## LOC100499635 (Serine hydroxymethyltransferase) in Glycine max

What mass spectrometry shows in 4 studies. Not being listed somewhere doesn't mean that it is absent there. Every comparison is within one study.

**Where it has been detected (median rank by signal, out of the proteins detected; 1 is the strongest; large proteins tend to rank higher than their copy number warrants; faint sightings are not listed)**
leaf (Glycine max with Tetranychus urticae)	#160 of 840 (1 study)
leaf	#530 of 1800 (4 studies, 190 to 900)

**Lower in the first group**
Tetranychus urticae infestation (21 days) vs not infested, in leaves of soybean plants (Glycine max): 3.1-fold (n=3)